Silent chromatin protein ESC1 (ESC1) in Saccharomyces cerevisiae [Q03661]

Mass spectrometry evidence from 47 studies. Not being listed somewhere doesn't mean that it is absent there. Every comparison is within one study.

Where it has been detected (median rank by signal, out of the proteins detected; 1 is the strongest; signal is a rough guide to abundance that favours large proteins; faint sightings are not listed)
- cultured cells: no. 1500 of 3700 (35 studies, middle half 1100 to 2200)
- colonies: no. 1300 of 2500 (1 study)

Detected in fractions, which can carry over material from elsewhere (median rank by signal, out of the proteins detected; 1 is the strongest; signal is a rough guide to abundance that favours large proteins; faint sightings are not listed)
- cultured cells, ER membranes, Rtn1 immunoisolation: no. 94 of 1600 (1 study)
- cultured cells, chromatin: no. 490 of 4600 (1 study)
- cultured cells, carbonate-washed membranes: no. 550 of 2900 (1 study)
- cultured cells, crude membranes: no. 680 of 3500 (1 study)
- cultured cells, insoluble fraction: no. 700 of 2800 (1 study)

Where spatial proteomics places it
- nucleus: yeast cells

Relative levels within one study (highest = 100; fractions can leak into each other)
- fractions of cultured cells: ER membranes, Rtn1 immunoisolation 100, carbonate-washed membranes 13, crude membranes 10, whole 7
- fractions of cultured cells: 100 kDa filter retentate 100, 50 kDa filter retentate 63, 30 kDa filter retentate 47
- fractions of cultured cells: 6,000 g pellet 100, 3,000 g pellet 67, 1,000 g pellet 51, cytosol 17, down to 78,000 g pellet 5

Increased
- tunicamycin (4 h) vs untreated [wild-type Saccharomyces cerevisiae cells grown in SCD medium]: 2.5× (n=4)
- prior heat shock vs no heat shock, 1 h glucose starvation [haploid Saccharomyces cerevisiae cells grown in SCD medium]: 1.8× (n=4)

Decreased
- desiccated and rehydrated soluble fraction vs total lysate [clarified lysate of Saccharomyces cerevisiae BY4742 cells from log-phase culture]: 1.7× (n=3)

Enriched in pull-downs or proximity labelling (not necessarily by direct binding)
- eGFP-Atg8 pull-down (Ede1 AIM mutant) vs untagged control [anti-GFP pull-downs from rapamycin-treated Saccharomyces cerevisiae cells]: 2.6× (n=4)

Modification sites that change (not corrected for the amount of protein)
- S1057 phosphorylation (Q03661): nitrogen starvation vs exponential growth, wild type [Saccharomyces cerevisiae wild-type cells grown in synthetic dextrose complete medium]: 2.3× lower (n=6)
- S1098 phosphorylation (Q03661): starvation vs exponential growth [Saccharomyces cerevisiae BY4741 cells]: 1.8× higher (n=2)
- S1124 phosphorylation (Q03661): starvation vs exponential growth [Saccharomyces cerevisiae BY4741 cells]: 3.5× lower (n=2)
- S1144 phosphorylation (Q03661): heat shock vs exponential growth, both untreated [Saccharomyces cerevisiae cells grown in SD medium]: quantified only in exponential untreated (n=3)
- S1145 phosphorylation (Q03661): 8 days of starvation vs exponential growth, both untreated [Saccharomyces cerevisiae cells grown in SD medium]: 3.7× lower (n=3)
- S1145 phosphorylation (Q03661): starvation vs exponential growth [Saccharomyces cerevisiae BY4741 cells]: quantified only in Exponential (n=2)
- S1166 phosphorylation (Q03661): nitrogen starvation vs exponential growth, wild type [Saccharomyces cerevisiae wild-type cells grown in synthetic dextrose complete medium]: 2× lower (n=6)
- S1176 phosphorylation (Q03661): starvation vs exponential growth [Saccharomyces cerevisiae BY4741 cells]: 1.8× higher (n=2)
- S1178 phosphorylation (Q03661): starvation vs exponential growth [Saccharomyces cerevisiae BY4741 cells]: 1.9× higher (n=2)
- S1280 phosphorylation (Q03661): nitrogen starvation vs exponential growth, wild type [Saccharomyces cerevisiae wild-type cells grown in synthetic dextrose complete medium]: 1.7× lower (n=6)
- S1326 phosphorylation (Q03661): 8 days of starvation vs exponential growth, both untreated [Saccharomyces cerevisiae cells grown in SD medium]: 22× lower (n=3)
- S1326 phosphorylation (Q03661): heat shock vs exponential growth, both untreated [Saccharomyces cerevisiae cells grown in SD medium]: 8.5× lower (n=3)
- S1326 phosphorylation (Q03661): starvation vs exponential growth [Saccharomyces cerevisiae BY4741 cells]: 25× lower (n=2)
- S1332 phosphorylation (Q03661): nitrogen starvation vs exponential growth, wild type [Saccharomyces cerevisiae wild-type cells grown in synthetic dextrose complete medium]: 1.7× lower (n=6)
- S1339 phosphorylation (Q03661): nitrogen starvation vs exponential growth, wild type [Saccharomyces cerevisiae wild-type cells grown in synthetic dextrose complete medium]: 2.1× lower (n=6)
- S1348 phosphorylation (Q03661): rim15 deletion vs wild type, both treated with rapamycin for 1 h [Saccharomyces cerevisiae cells grown in synthetic dextrose complete medium]: 3.4× higher (n=3)
- S1364 phosphorylation (Q03661): starvation vs exponential growth [Saccharomyces cerevisiae BY4741 cells]: quantified only in Exponential (n=2)
- S1450 and/or S1454 phosphorylation (Q03661): starvation vs exponential growth [Saccharomyces cerevisiae BY4741 cells]: 2.3× higher (n=2)
- S1517 phosphorylation (Q03661): nitrogen starvation vs exponential growth, wild type [Saccharomyces cerevisiae wild-type cells grown in synthetic dextrose complete medium]: 1.8× lower (n=6)
- S1527 phosphorylation (Q03661): 8 days of starvation vs exponential growth, both untreated [Saccharomyces cerevisiae cells grown in SD medium]: quantified only in day 8 untreated (n=3)
- S1539 phosphorylation (Q03661): starvation vs exponential growth [Saccharomyces cerevisiae BY4741 cells]: quantified only in Exponential (n=2)
- S213 phosphorylation (Q03661): nitrogen starvation vs exponential growth, wild type [Saccharomyces cerevisiae wild-type cells grown in synthetic dextrose complete medium]: 1.6× lower (n=6)
- S442 phosphorylation (Q03661): 8 days of starvation vs exponential growth, both untreated [Saccharomyces cerevisiae cells grown in SD medium]: 2.5× lower (n=3)
- S442 phosphorylation (Q03661): starvation vs exponential growth [Saccharomyces cerevisiae BY4741 cells]: 6.3× lower (n=2)
- S523 phosphorylation (Q03661): nitrogen starvation vs exponential growth, wild type [Saccharomyces cerevisiae wild-type cells grown in synthetic dextrose complete medium]: 1.8× lower (n=6)
- S526 phosphorylation (Q03661): rapamycin for 1 h vs untreated, in npr1 deletion cells [Saccharomyces cerevisiae cells grown in synthetic dextrose complete medium]: 2.4× higher (n=3)
- S526 phosphorylation (Q03661): 8 days of starvation vs exponential growth, both untreated [Saccharomyces cerevisiae cells grown in SD medium]: 3.3× lower (n=3)
- S532 phosphorylation (Q03661): rapamycin for 1 h vs untreated, in npr1 deletion cells [Saccharomyces cerevisiae cells grown in synthetic dextrose complete medium]: 1.7× higher (n=3)
- S532 phosphorylation (Q03661): 8 days of starvation vs exponential growth, both untreated [Saccharomyces cerevisiae cells grown in SD medium]: 6.4× higher (n=3)
- S532 phosphorylation (Q03661): starvation vs exponential growth [Saccharomyces cerevisiae BY4741 cells]: 1.9× higher (n=2)
- S80 phosphorylation (Q03661): nitrogen starvation vs exponential growth, wild type [Saccharomyces cerevisiae wild-type cells grown in synthetic dextrose complete medium]: 1.6× lower (n=6)
- S865 and/or S866 phosphorylation (Q03661): starvation vs exponential growth [Saccharomyces cerevisiae BY4741 cells]: 3× lower (n=2)
- S883 phosphorylation (Q03661): starvation vs exponential growth [Saccharomyces cerevisiae BY4741 cells]: 5.2× lower (n=2)
- S918 phosphorylation (Q03661): 8 days of starvation vs exponential growth, both untreated [Saccharomyces cerevisiae cells grown in SD medium]: 8.7× higher (n=3)
- S918 phosphorylation (Q03661): heat shock vs exponential growth, both untreated [Saccharomyces cerevisiae cells grown in SD medium]: 3.8× higher (n=3)
- T1074 phosphorylation (Q03661): nitrogen starvation vs exponential growth, wild type [Saccharomyces cerevisiae wild-type cells grown in synthetic dextrose complete medium]: 1.8× higher (n=6)
- T1198 phosphorylation (Q03661): nitrogen starvation vs exponential growth, wild type [Saccharomyces cerevisiae wild-type cells grown in synthetic dextrose complete medium]: 1.7× lower (n=6)
- T1360 phosphorylation (Q03661): nitrogen starvation vs exponential growth, wild type [Saccharomyces cerevisiae wild-type cells grown in synthetic dextrose complete medium]: 1.5× lower (n=6)
- T1360 phosphorylation (Q03661): starvation vs exponential growth [Saccharomyces cerevisiae BY4741 cells]: quantified only in Exponential (n=2)
- T1360 and/or S1364 phosphorylation (Q03661): heat shock vs exponential growth, both untreated [Saccharomyces cerevisiae cells grown in SD medium]: quantified only in exponential untreated (n=3)
- T1516 phosphorylation (Q03661): nitrogen starvation vs exponential growth, wild type [Saccharomyces cerevisiae wild-type cells grown in synthetic dextrose complete medium]: 1.8× lower (n=6)
- T1628 phosphorylation (Q03661): nitrogen starvation vs exponential growth, wild type [Saccharomyces cerevisiae wild-type cells grown in synthetic dextrose complete medium]: 2.4× lower (n=6)
- T19 phosphorylation (Q03661): nitrogen starvation vs exponential growth, wild type [Saccharomyces cerevisiae wild-type cells grown in synthetic dextrose complete medium]: 1.6× lower (n=6)
- T500 phosphorylation (Q03661): heat shock vs exponential growth, both untreated [Saccharomyces cerevisiae cells grown in SD medium]: quantified only in exponential untreated (n=3)